**Mus musculus Serine/threonine-protein kinase Kist (Uhmk1) [P97343]**

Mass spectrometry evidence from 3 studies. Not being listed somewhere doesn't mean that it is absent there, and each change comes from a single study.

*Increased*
- Myc knockout vs control — splenic follicular B cells from mice, sorted and activated in culture with anti-IgM and IL-4 for 24 h — 2.1x (n=3)
- 6-AN/Cys@ZIF-8 (24 h) vs untreated — mouse Hepa1-6 hepatoma cells — 2.2x (n=4)

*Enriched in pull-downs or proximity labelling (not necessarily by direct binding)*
- PSD95-TurboID in stratum oriens vs control TurboID — biotinylated proteins captured from hippocampal CA1 of mice — quantified only in Stratum oriens (n=4)
- PSD95-TurboID in stratum radiatum vs control TurboID — biotinylated proteins captured from hippocampal CA1 of mice — quantified only in Stratum radiatum (n=4)